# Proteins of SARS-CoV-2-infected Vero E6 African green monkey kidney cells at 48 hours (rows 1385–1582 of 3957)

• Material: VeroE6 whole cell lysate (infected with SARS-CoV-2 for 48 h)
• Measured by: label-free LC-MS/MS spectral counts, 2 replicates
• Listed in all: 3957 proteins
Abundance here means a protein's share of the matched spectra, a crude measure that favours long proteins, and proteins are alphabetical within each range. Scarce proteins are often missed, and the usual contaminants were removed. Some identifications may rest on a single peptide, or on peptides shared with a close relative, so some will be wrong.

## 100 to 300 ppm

| id | name | matched species |
| --- | --- | --- |
| XP_007958886.1 | PREDICTED multidrug resistance-associated protein 4 isoform X1 | Chlorocebus sabaeus |
| XP_007958955.1 | PREDICTED citrate lyase subunit beta-like protein, mitochondrial isoform X1 | Chlorocebus sabaeus |
| XP_007959117.1 | PREDICTED ATP synthase F(0) complex subunit C1, mitochondrial | Chlorocebus sabaeus |
| XP_007959483.1 | PREDICTED Golgi phosphoprotein 3 isoform X1 | Chlorocebus sabaeus |
| XP_007960361.1 | PREDICTED erlin-2 isoform X1 | Chlorocebus sabaeus |
| XP_007960840.1 | PREDICTED NADH dehydrogenase [ubiquinone] iron-sulfur protein 8, mitochondrial isoform X1 | Chlorocebus sabaeus |
| XP_007961159.1 | PREDICTED calcium\calmodulin-dependent protein kinase type II subunit gamma isoform X1 | Chlorocebus sabaeus |
| XP_007961206.1 | PREDICTED protein transport protein Sec24C isoform X1 | Chlorocebus sabaeus |
| XP_007961264.1 | PREDICTED prolyl 4-hydroxylase subunit alpha-1 isoform X1 | Chlorocebus sabaeus |
| XP_007961886.1 | PREDICTED transmembrane 9 superfamily member 3 | Chlorocebus sabaeus |
| XP_007962174.1 | PREDICTED sideroflexin-2 | Chlorocebus sabaeus |
| XP_007962812.1 | PREDICTED myc box-dependent-interacting protein 1 isoform X1 | Chlorocebus sabaeus |
| XP_007963550.1 | PREDICTED histone acetyltransferase type B catalytic subunit | Chlorocebus sabaeus |
| XP_007963733.1 | PREDICTED protein phosphatase 1 regulatory subunit 1C isoform X1 | Chlorocebus sabaeus |
| XP_007963832.1 | PREDICTED 3-hydroxyisobutyryl-CoA hydrolase, mitochondrial isoform X1 | Chlorocebus sabaeus |
| XP_007964570.1 | PREDICTED aspartyl aminopeptidase isoform X1 | Chlorocebus sabaeus |
| XP_007964644.1 | PREDICTED 39S ribosomal protein L44, mitochondrial | Chlorocebus sabaeus |
| XP_007965617.1 | PREDICTED gamma-enolase | Chlorocebus sabaeus |
| XP_007965956.1 | PREDICTED epidermal growth factor receptor kinase substrate 8 isoform X1 | Chlorocebus sabaeus |
| XP_007966766.1 | PREDICTED testis-expressed sequence 10 protein isoform X1 | Chlorocebus sabaeus |
| XP_007967564.1 | PREDICTED pumilio domain-containing protein KIAA0020 homolog | Chlorocebus sabaeus |
| XP_007967753.1 | PREDICTED cystatin-B | Chlorocebus sabaeus |
| XP_007968402.1 | PREDICTED Alstrom syndrome protein 1 isoform X1 | Chlorocebus sabaeus |
| XP_007969511.1 | PREDICTED pre-mRNA branch site protein p14 | Chlorocebus sabaeus |
| XP_007969865.1 | PREDICTED nucleolar pre-ribosomal-associated protein 1 | Chlorocebus sabaeus |
| XP_007970419.1 | PREDICTED elongation of very long chain fatty acids protein 5 isoform X1 | Chlorocebus sabaeus |
| XP_007971209.1 | PREDICTED 1-acyl-sn-glycerol-3-phosphate acyltransferase alpha isoform X1 | Chlorocebus sabaeus |
| XP_007971844.1 | PREDICTED probable dimethyladenosine transferase | Chlorocebus sabaeus |
| XP_007972130.1 | PREDICTED neurolysin, mitochondrial isoform X1 | Chlorocebus sabaeus |
| XP_007972271.1 | PREDICTED splicing regulatory glutamine\lysine-rich protein 1 isoform X1 | Chlorocebus sabaeus |
| XP_007972572.1 | PREDICTED cadherin-2 isoform X1 | Chlorocebus sabaeus |
| XP_007973375.1 | PREDICTED small nuclear ribonucleoprotein Sm D3 | Chlorocebus sabaeus |
| XP_007973492.1 | PREDICTED RNA-binding protein EWS isoform X1 | Chlorocebus sabaeus |
| XP_007974094.1 | PREDICTED ran GTPase-activating protein 1 isoform X2 | Chlorocebus sabaeus |
| XP_007974584.1 | PREDICTED succinate dehydrogenase cytochrome b560 subunit, mitochondrial isoform X1 | Chlorocebus sabaeus |
| XP_007975417.1 | PREDICTED 26S proteasome non-ATPase regulatory subunit 4 | Chlorocebus sabaeus |
| XP_007978012.1 | PREDICTED wiskott-Aldrich syndrome protein family member 2 | Chlorocebus sabaeus |
| XP_007978075.1 | PREDICTED ribosomal protein S6 kinase alpha-1 isoform X1 | Chlorocebus sabaeus |
| XP_007978259.1 | PREDICTED acyl-protein thioesterase 2 | Chlorocebus sabaeus |
| XP_007978292.1 | PREDICTED ephrin type-B receptor 2 isoform X1 | Chlorocebus sabaeus |
| XP_007978463.1 | PREDICTED mRNA turnover protein 4 homolog | Chlorocebus sabaeus |
| XP_007978766.1 | PREDICTED serine\threonine-protein kinase mTOR isoform X1 | Chlorocebus sabaeus |
| XP_007979574.1 | PREDICTED tensin-3 isoform X9 | Chlorocebus sabaeus |
| XP_007979763.1 | PREDICTED mammalian ependymin-related protein 1 | Chlorocebus sabaeus |
| XP_007980073.1 | PREDICTED transformer-2 protein homolog alpha isoform X1 | Chlorocebus sabaeus |
| XP_007980716.1 | PREDICTED cAMP-dependent protein kinase type II-beta regulatory subunit | Chlorocebus sabaeus |
| XP_007980894.1 | PREDICTED LSM8 homolog, U6 small nuclear RNA associated | Chlorocebus sabaeus |
| XP_007981090.1 | PREDICTED ubiquitin-conjugating enzyme E2 H isoform X1 | Chlorocebus sabaeus |
| XP_007981168.1 | PREDICTED aldo-keto reductase family 1 member B10 isoform X1 | Chlorocebus sabaeus |
| XP_007982620.1 | PREDICTED U3 small nucleolar RNA-interacting protein 2 | Chlorocebus sabaeus |
| XP_007982984.1 | PREDICTED protein FAM107A isoform X1 | Chlorocebus sabaeus |
| XP_007983412.1 | PREDICTED protein SEC13 homolog isoform X3 | Chlorocebus sabaeus |
| XP_007983704.1 | PREDICTED coiled-coil domain-containing protein 37 isoform X1 | Chlorocebus sabaeus |
| XP_007984558.1 | PREDICTED pyridoxal-dependent decarboxylase domain-containing protein 1 isoform X1 | Chlorocebus sabaeus |
| XP_007985157.1 | PREDICTED heat shock-related 70 kDa protein 2 | Chlorocebus sabaeus |
| XP_007985271.1 | PREDICTED retinol dehydrogenase 11 | Chlorocebus sabaeus |
| XP_007986462.1 | PREDICTED Golgi resident protein GCP60 isoform X1 | Chlorocebus sabaeus |
| XP_007986485.1 | PREDICTED protein enabled homolog isoform X3 | Chlorocebus sabaeus |
| XP_007987513.1 | PREDICTED torsin-1A-interacting protein 1 isoform X1 | Chlorocebus sabaeus |
| XP_007989488.1 | PREDICTED acyl-coenzyme A thioesterase 9, mitochondrial isoform X1 | Chlorocebus sabaeus |
| XP_007990697.1 | PREDICTED ribose-phosphate pyrophosphokinase 1 | Chlorocebus sabaeus |
| XP_007991207.1 | PREDICTED centrin-2 isoform X1 | Chlorocebus sabaeus |
| XP_007991633.1 | PREDICTED DNA-directed RNA polymerase II subunit RPB3 | Chlorocebus sabaeus |
| XP_007991952.1 | PREDICTED IST1 homolog isoform X1 | Chlorocebus sabaeus |
| XP_007991999.1 | PREDICTED cytochrome b5 type B | Chlorocebus sabaeus |
| XP_007992008.1 | PREDICTED vacuolar protein sorting-associated protein 4A | Chlorocebus sabaeus |
| XP_007992333.1 | PREDICTED peptidyl-prolyl cis-trans isomerase FKBP2 isoform X3 | Chlorocebus sabaeus |
| XP_007993494.1 | PREDICTED transmembrane protein 205 | Chlorocebus sabaeus |
| XP_007994027.1 | PREDICTED regulator of nonsense transcripts 1 isoform X1 | Chlorocebus sabaeus |
| XP_007994116.1 | PREDICTED LOW QUALITY PROTEIN NADH dehydrogenase [ubiquinone] 1 alpha subcomplex subunit 13 | Chlorocebus sabaeus |
| XP_007995695.1 | PREDICTED U1 small nuclear ribonucleoprotein 70 kDa isoform X1 | Chlorocebus sabaeus |
| XP_007997018.1 | PREDICTED MOB kinase activator 1B isoform X1 | Chlorocebus sabaeus |
| XP_007997134.1 | PREDICTED nucleoporin p54 isoform X1 | Chlorocebus sabaeus |
| XP_007998124.1 | PREDICTED cytoskeleton-associated protein 5 isoform X2 | Chlorocebus sabaeus |
| XP_007998199.1 | PREDICTED arfaptin-1 isoform X1 | Chlorocebus sabaeus |
| XP_007998911.1 | PREDICTED chromodomain-helicase-DNA-binding protein 7 isoform X1 | Chlorocebus sabaeus |
| XP_007999156.1 | PREDICTED fatty acid-binding protein, epidermal | Chlorocebus sabaeus |
| XP_007999166.1 | PREDICTED LOW QUALITY PROTEIN inositol monophosphatase 1 | Chlorocebus sabaeus |
| XP_007999446.1 | PREDICTED LOW QUALITY PROTEIN ribonucleoside-diphosphate reductase subunit M2 B | Chlorocebus sabaeus |
| XP_008001003.1 | PREDICTED reticulocalbin-1 | Chlorocebus sabaeus |
| XP_008001300.1 | PREDICTED 5'-AMP-activated protein kinase subunit gamma-1 isoform X1 | Chlorocebus sabaeus |
| XP_008001529.1 | PREDICTED keratin, type II cytoskeletal 6A | Chlorocebus sabaeus |
| XP_008002044.1 | PREDICTED elongation factor Ts, mitochondrial isoform X1 | Chlorocebus sabaeus |
| XP_008002993.1 | PREDICTED ATP-dependent RNA helicase DDX54 isoform X1 | Chlorocebus sabaeus |
| XP_008003316.1 | PREDICTED RILP-like protein 1 | Chlorocebus sabaeus |
| XP_008004097.1 | PREDICTED nuclear pore complex protein Nup214 isoform X1 | Chlorocebus sabaeus |
| XP_008004112.1 | PREDICTED far upstream element-binding protein 3 isoform X1 | Chlorocebus sabaeus |
| XP_008004226.1 | PREDICTED LOW QUALITY PROTEIN protein SET | Chlorocebus sabaeus |
| XP_008005643.1 | PREDICTED reticulon-4-interacting protein 1, mitochondrial | Chlorocebus sabaeus |
| XP_008006024.1 | PREDICTED afadin isoform X1 | Chlorocebus sabaeus |
| XP_008006265.1 | PREDICTED beta-centractin | Chlorocebus sabaeus |
| XP_008007318.1 | PREDICTED U8 snoRNA-decapping enzyme | Chlorocebus sabaeus |
| XP_008007452.1 | PREDICTED ras-related protein Rab-5A | Chlorocebus sabaeus |
| XP_008008266.1 | PREDICTED cysteine--tRNA ligase, cytoplasmic isoform X1 | Chlorocebus sabaeus |
| XP_008008487.1 | PREDICTED 60S ribosomal protein L26 | Chlorocebus sabaeus |
| XP_008009148.1 | PREDICTED neurofibromin isoform X1 | Chlorocebus sabaeus |
| XP_008009886.1 | PREDICTED signal recognition particle subunit SRP68 isoform X1 | Chlorocebus sabaeus |
| XP_008009961.1 | PREDICTED growth factor receptor-bound protein 2 | Chlorocebus sabaeus |
| XP_008010335.1 | PREDICTED coiled-coil domain-containing protein 47 isoform X1 | Chlorocebus sabaeus |
| XP_008010764.1 | PREDICTED peptidyl-prolyl cis-trans isomerase A-like isoform X2 | Chlorocebus sabaeus |
| XP_008011362.1 | PREDICTED N-sulphoglucosamine sulphohydrolase | Chlorocebus sabaeus |
| XP_008011441.1 | PREDICTED nuclear protein localization protein 4 homolog isoform X2 | Chlorocebus sabaeus |
| XP_008012058.1 | PREDICTED apoptosis regulator Bcl-2 | Chlorocebus sabaeus |
| XP_008012497.1 | PREDICTED ribonuclease inhibitor | Chlorocebus sabaeus |
| XP_008012567.1 | PREDICTED kinesin-like protein KIF3A isoform X1 | Chlorocebus sabaeus |
| XP_008014703.1 | PREDICTED E3 ubiquitin-protein ligase NEDD4 isoform X3 | Chlorocebus sabaeus |
| XP_008014834.1 | PREDICTED COP9 signalosome complex subunit 2 isoform X1 | Chlorocebus sabaeus |
| XP_008015064.1 | PREDICTED E3 ubiquitin-protein ligase UBR1 isoform X1 | Chlorocebus sabaeus |
| XP_008016257.1 | PREDICTED alpha-adducin isoform X1 | Chlorocebus sabaeus |
| XP_008016270.1 | PREDICTED major facilitator superfamily domain-containing protein 10 isoform X1 | Chlorocebus sabaeus |
| XP_008016510.1 | PREDICTED replication factor C subunit 2 isoform X1 | Chlorocebus sabaeus |
| XP_008016663.1 | PREDICTED neurosecretory protein VGF | Chlorocebus sabaeus |
| XP_008016898.1 | PREDICTED aminoacyl tRNA synthase complex-interacting multifunctional protein 2 isoform X1 | Chlorocebus sabaeus |
| XP_008018176.1 | PREDICTED ragulator complex protein LAMTOR1 | Chlorocebus sabaeus |
| XP_008018724.1 | PREDICTED centrosomal protein KIAA1731 homolog isoform X1 | Chlorocebus sabaeus |
| YP_009725307.1 | RNA-dependent RNA polymerase | Severe acute respiratory syndrome coronavirus 2 |

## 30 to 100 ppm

| id | protein name |
| --- | --- |
| XP_007958300.1 | PREDICTED neurobeachin isoform X1 |
| XP_007958384.1 | PREDICTED ubiquitin-fold modifier 1 |
| XP_007958862.1 | PREDICTED 60S ribosomal protein L30 |
| XP_007960815.1 | PREDICTED NSFL1 cofactor p47 isoform X1 |
| XP_007961147.1 | PREDICTED AP-3 complex subunit mu-1 isoform X1 |
| XP_007961545.1 | PREDICTED ankyrin-3 isoform X1 |
| XP_007962513.1 | PREDICTED mitotic checkpoint protein BUB3 |
| XP_007962718.1 | PREDICTED ADP-ribosylation factor-like protein 3, partial |
| XP_007962802.1 | PREDICTED protein IWS1 homolog isoform X2 |
| XP_007964788.1 | PREDICTED calcium-binding protein 39 |
| XP_007966940.1 | PREDICTED clathrin light chain A isoform X1 |
| XP_007968276.1 | PREDICTED 39S ribosomal protein L19, mitochondrial |
| XP_007968520.1 | PREDICTED nucleolysin TIA-1 isoform p40 isoform X1 |
| XP_007968832.1 | PREDICTED proteasome activator complex subunit 4 isoform X1 |
| XP_007969136.1 | PREDICTED interferon-induced, double-stranded RNA-activated protein kinase |
| XP_007969378.1 | PREDICTED microtubule-associated protein RP\EB family member 3 isoform X1 |
| XP_007969901.1 | PREDICTED heterogeneous nuclear ribonucleoprotein A1-like |
| XP_007970367.1 | PREDICTED programmed cell death protein 10 isoform X1 |
| XP_007971102.1 | PREDICTED LEM domain-containing protein 2 isoform X1 |
| XP_007971430.1 | PREDICTED serine\threonine-protein phosphatase 1 regulatory subunit 10 |
| XP_007971434.1 | PREDICTED ATP-binding cassette sub-family F member 1 isoform X1 |
| XP_007971747.1 | PREDICTED succinate-semialdehyde dehydrogenase, mitochondrial |
| XP_007972924.1 | PREDICTED survival motor neuron protein isoform X1 |
| XP_007973887.1 | PREDICTED ras-related C3 botulinum toxin substrate 2 |
| XP_007974520.1 | PREDICTED adenylosuccinate lyase |
| XP_007975209.1 | PREDICTED 40S ribosomal protein S27 |
| XP_007975385.1 | PREDICTED 40S ribosomal protein S23 |
| XP_007975726.1 | PREDICTED putative helicase MOV-10 isoform X1 |
| XP_007976952.1 | PREDICTED transcription factor BTF3 homolog 4 isoform X1 |
| XP_007977334.1 | PREDICTED prolyl 3-hydroxylase 1 |
| XP_007977994.1 | PREDICTED LOW QUALITY PROTEIN replication protein A 32 kDa subunit |
| XP_007978297.1 | PREDICTED peroxisomal 2,4-dienoyl-CoA reductase |
| XP_007979893.1 | PREDICTED aquaporin-1 isoform X1 |
| XP_007981047.1 | PREDICTED V-type proton ATPase subunit F |
| XP_007981221.1 | PREDICTED myotrophin |
| XP_007981673.1 | PREDICTED anion exchange protein 2 isoform X1 |
| XP_007983504.1 | PREDICTED U6 snRNA-associated Sm-like protein LSm3 |
| XP_007983649.1 | PREDICTED monoglyceride lipase isoform X1 |
| XP_007984650.1 | PREDICTED sorting nexin-6 |
| XP_007987884.1 | PREDICTED 4-trimethylaminobutyraldehyde dehydrogenase |
| XP_007987975.1 | PREDICTED dihydroxyacetone phosphate acyltransferase isoform X1 |
| XP_007988171.1 | PREDICTED CD2 antigen cytoplasmic tail-binding protein 2 |
| XP_007989040.1 | PREDICTED polyadenylate-binding protein 2 |
| XP_007989448.1 | PREDICTED ribosomal protein S6 kinase alpha-3 isoform X1 |
| XP_007990075.1 | PREDICTED ADP-ribosylation factor-like protein 2 isoform X2 |
| XP_007991626.1 | PREDICTED ubiquinone biosynthesis protein COQ9, mitochondrial isoform X1 |
| XP_007993928.1 | PREDICTED microtubule-associated protein 1S |
| XP_007993998.1 | PREDICTED peptidyl-prolyl cis-trans isomerase FKBP8 isoform X1 |
| XP_007994399.1 | PREDICTED programmed cell death protein 5 isoform X2 |
| XP_007995756.1 | PREDICTED 60S ribosomal protein L13a isoform X1 |
| XP_007997014.1 | PREDICTED G-rich sequence factor 1 isoform X1 |
| XP_007997662.1 | PREDICTED bifunctional 3'-phosphoadenosine 5'-phosphosulfate synthase 1 isoform X1 |
| XP_007999987.1 | PREDICTED GDP-L-fucose synthase |
| XP_008000080.1 | PREDICTED maestro heat-like repeat-containing protein family member 1 isoform X2 |
| XP_008000322.1 | PREDICTED aldo-keto reductase family 1 member C1 homolog isoform X1 |
| XP_008000481.1 | PREDICTED selenide, water dikinase 1 isoform X1 |
| XP_008001281.1 | PREDICTED coiled-coil domain-containing protein 65 |
| XP_008001760.1 | PREDICTED SAP domain-containing ribonucleoprotein isoform X1 |
| XP_008002088.1 | PREDICTED exportin-T isoform X1 |
| XP_008002168.1 | PREDICTED cleavage and polyadenylation specificity factor subunit 6 isoform X1 |
| XP_008002225.1 | PREDICTED ras-related protein Rab-21 |
| XP_008002265.1 | PREDICTED oxysterol-binding protein-related protein 8 isoform X1 |
| XP_008002316.1 | PREDICTED acyl-CoA synthetase short-chain family member 3, mitochondrial |
| XP_008002413.1 | PREDICTED plasma membrane calcium-transporting ATPase 1 isoform X1 |
| XP_008006104.1 | PREDICTED translocation protein SEC63 homolog |
| XP_008006137.1 | PREDICTED calsenilin isoform X1 |
| XP_008006542.1 | PREDICTED septin-10 isoform X1 |
| XP_008006809.1 | PREDICTED translocon-associated protein subunit gamma |
| XP_008008017.1 | PREDICTED serine racemase isoform X1 |
| XP_008008783.1 | PREDICTED LOW QUALITY PROTEIN phosphoribosyl pyrophosphate synthase-associated protein 2 |
| XP_008013284.1 | PREDICTED la-related protein 1 isoform X1 |
| XP_008013635.1 | PREDICTED PDZ and LIM domain protein 7 isoform X1 |
| XP_008013958.1 | PREDICTED transmembrane protein C15orf27 homolog |
| XP_008016106.1 | PREDICTED cell growth-regulating nucleolar protein |
| XP_008016191.1 | PREDICTED grpE protein homolog 1, mitochondrial |
| XP_008016358.1 | PREDICTED C-terminal-binding protein 1 isoform X1 |
| XP_008016526.1 | PREDICTED alpha\beta hydrolase domain-containing protein 11 isoform X2 |
| XP_008017148.1 | PREDICTED uncharacterized protein LOC103246949 |
| XP_008017570.1 | PREDICTED extended synaptotagmin-2-like |
| XP_008018141.1 | PREDICTED ribonucleoside-diphosphate reductase large subunit isoform X1 |
| XP_008018318.1 | PREDICTED protein phosphatase methylesterase 1 |
| XP_008019049.1 | PREDICTED dihydrolipoyllysine-residue acetyltransferase component of pyruvate dehydrogenase complex, mitochondrial isoform X1 |